Homo sapiens Dual adapter for phosphotyrosine and 3-phosphotyrosine and 3-phosphoinositide (DAPP1)

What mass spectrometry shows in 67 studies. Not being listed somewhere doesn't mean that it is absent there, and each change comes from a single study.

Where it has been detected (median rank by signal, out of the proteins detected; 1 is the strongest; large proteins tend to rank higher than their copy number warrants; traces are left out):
- blood platelets: rank 620 of 2600 (4 studies, 390 to 920)
- CD4+ CAR-T cells: rank 930 of 5100 (1 study)
- platelets: rank 760 of 3300 (6 studies, 620 to 1300)
- mature monocyte-derived dendritic cells (Homo sapiens with human herpesvirus 2): rank 1100 of 3800 (1 study)
- mature monocyte-derived dendritic cells: rank 1400 of 3800 (1 study)
- monocyte-derived mature dendritic cells: rank 1500 of 3900 (1 study)
- monocyte-derived mature dendritic cells (Homo sapiens with Human alphaherpesvirus 2): rank 1600 of 3900 (1 study)
- blood serum: rank 920 of 1300 (1 study)
- keratinocytes: rank 2000 of 4900 (1 study)
- skin organoid epidermis: rank 2500 of 7100 (1 study)
- peripheral blood mononuclear cells: rank 2400 of 6300 (3 studies, 2100 to 2600)
- OCI-Ly1 cells: rank 2800 of 7900 (1 study)
- Ramos cells: rank 2700 of 6700 (2 studies, 2300 to 3000)
- RPMI-8226 cells: rank 2600 of 6200 (2 studies, 2600 to 2700)
- organotypic epidermis: rank 2800 of 6700 (1 study)
- monocyte-derived mature dendritic cells (Homo sapiens with Human alphaherpesvirus 1): rank 2100 of 3900 (1 study)
- bronchial epithelial cells (Homo sapiens with Severe acute respiratory syndrome-related coronavirus): rank 2500 of 5400 (1 study)
- stratum corneum: rank 2100 of 3500 (1 study)
- Panc 10.05 cells: rank 2600 of 5500 (1 study)
- skin: rank 2100 of 3400 (1 study)
- tear fluid: rank 2100 of 3200 (2 studies, 2100 to 2200)
- mature monocyte-derived dendritic cells (Homo sapiens with human herpesvirus 1): rank 2400 of 3800 (1 study)
- limbal epithelial stem cells: rank 2500 of 4100 (1 study)
- bronchoalveolar lavage fluid: rank 2600 of 4600 (1 study)
- monocyte-derived macrophages: rank 3000 of 5800 (1 study)
- iPSC-derived microglia: rank 3400 of 6700 (2 studies, 2800 to 4000)
- NB4 cells: rank 2600 of 3800 (1 study)
- bronchial epithelial cells (Homo sapiens with Severe acute respiratory syndrome coronavirus 2): rank 3100 of 5400 (1 study)
- bronchial epithelial cells: rank 3100 of 5500 (1 study)
- blood neutrophils: rank 3000 of 5000 (1 study)
- MM.1S cells: rank 3600 of 7000 (3 studies, 3100 to 3800)
- T cells: rank 3600 of 5400 (1 study)
- CD8+ CAR-T cells: rank 4100 of 6400 (1 study)
- EGI-1 cells: rank 3900 of 5800 (1 study)
- pleura: rank 3900 of 5500 (1 study)
- mobilized peripheral blood CD34+ cells: rank 5000 of 8300 (1 study)
- Calu-3 cells (Homo sapiens with Severe acute respiratory syndrome coronavirus 2): rank 4800 of 7500 (2 studies, 4700 to 4900)
- HMy2.C1R cells: rank 5200 of 7700 (1 study)
- H441 cells: rank 5300 of 7700 (2 studies, 5200 to 5400)
- head and neck squamous cell carcinoma tumor: rank 5800 of 9200 (1 study)
- PC-3 cells: rank 6000 of 9000 (1 study)
- colorectal tumor: rank 6600 of 10000 (1 study)

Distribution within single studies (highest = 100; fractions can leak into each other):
- HCC1187 cells 100, HCC1937 cells 88, HCC1954 cells 79, SK-BR-3 cells 77, down to LCC2 cells 34
- SUM149PT cells 100, BT-20 cells 90, HCC1143 cells 55, HCC38 cells 42, down to T47D cells 25
- HCC1937 cells 100, MDA-MB-468 cells 88, SUM185PE cells 69, MDA-MB-231 cells 51, down to MDA-MB-453 cells 37
- CCRF-SB cells 100, MN-60 cells 72, COG-LL-356h cells 66, COG-LL-394h cells 62, down to Jurkat cells 10
- CAL-33 cells 100, Jurkat cells 13
- Panc 10.05 cells 100, HPAC cells 12, SW1990 cells 2

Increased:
- SARS-CoV infection vs mock, both vehicle-treated, in primary normal human bronchial epithelial cells (NHBE) grown in culture: 1.7× (n=6)
- 100 U interferon-beta vs vehicle at time point 6, in primary human CD4 T cells: 1.5× (n=4)
- 100 U interferon-beta vs vehicle at time point 7, in primary human CD4 T cells: 1.9× (n=4)
- 1000 U interferon-beta vs vehicle at time point 7, in primary human CD4 T cells: 1.8× (n=4)
- day 17 of differentiation vs day 0, in human induced pluripotent stem cells differentiated into keratinocytes in culture: quantified only in Day 17 (n=5)
- compound T (48 h) vs DMSO, in human PC3 cells: 2× (n=3)
- 10-fold excess cysteine vs complete medium (24 h), in human SKBR3 cells: 2.2× (n=3)
- MVA infection with cytosine arabinoside (12 h) vs mock-infected (12 h), in PMA-differentiated human THP-1 macrophages: 1.4× (n=2)
- heat-inactivated MVA (12 h) vs mock-infected (12 h), in PMA-differentiated human THP-1 macrophages: 3.5× (n=2)

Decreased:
- EBV infection (2 days) vs uninfected, in primary B cells isolated from human peripheral blood and cultured: 1.9× (n=3)
- EBV infection (4 days) vs uninfected, in primary B cells isolated from human peripheral blood and cultured: 1.5× (n=3)
- EBV infection (7 days) vs uninfected, in primary B cells isolated from human peripheral blood and cultured: 1.7× (n=3)
- EBV infection (14 days) vs uninfected, in primary B cells isolated from human peripheral blood and cultured: 1.9× (n=3)
- EBV infection (28 days) vs uninfected, in primary B cells isolated from human peripheral blood and cultured: 2.3× (n=3)
- ARDS survivors (3-6 months after admission) vs healthy controls, in circulating blood neutrophils from adult humans: 2.1× (n=8)
- gefitinib-resistant HCC827/GR vs parental HCC827, in human HCC827 lung adenocarcinoma cells: quantified only in HCC827 parental (n=3)

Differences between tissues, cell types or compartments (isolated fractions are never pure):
- nucleus vs cytosol, resting cells, in Homo sapiens CD4+ T cells: 2.5× lower (n=3)
- membrane/organelle fraction vs cytosol, resting cells, in Homo sapiens CD4+ T cells: 2.8× lower (n=3)

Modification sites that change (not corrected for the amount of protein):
- S101 phosphorylation (Q9UN19): 30 min anti-IgM stimulation vs unstimulated, both with DMSO solvent, in human BL-2 Burkitt lymphoma cells: 3.4× higher (n=2)
- S12 phosphorylation (Q9UN19): 30 min anti-IgM stimulation vs unstimulated, both with DMSO solvent, in human BL-2 Burkitt lymphoma cells: 1.7× higher (n=2)
- S141 phosphorylation (Q9UN19): 30 min anti-IgM stimulation vs unstimulated, both with DMSO solvent, in human BL-2 Burkitt lymphoma cells: 1.9× higher (n=2)
- S276 phosphorylation (Q9UN19): 30 min anti-IgM stimulation vs unstimulated, both with DMSO solvent, in human BL-2 Burkitt lymphoma cells: 1.9× higher (n=2)
- Y139 phosphorylation (Q9UN19): 30 min anti-IgM stimulation vs unstimulated, both with DMSO solvent, in human BL-2 Burkitt lymphoma cells: 1.9× higher (n=2)
- Y139 phosphotyrosine (Q9UN19): CRP-XL (10 µg/ml, 5 min) vs resting, in washed blood platelets from healthy adult volunteers: 3.8× higher (n=5)
- Y139 phosphorylation (Q9UN19): imatinib-resistant ImR vs parental K562, both drug-free, in human K562 chronic myeloid leukemia cells and their imatinib-resistant derivative ImR: 2.3× lower (n=4)
- Y139 tyrosine phosphorylation (Q9UN19): 3-IB-PP1 (15 min) vs DMSO, in human TMD8 B-cell lymphoma cells expressing analog-sensitive CSK-T266G: 2.5× higher (n=2)
- Y139 tyrosine phosphorylation (Q9UN19): CSK inhibitor (15 min) vs DMSO, in human TMD8 B-cell lymphoma cells: 3.1× higher (n=3)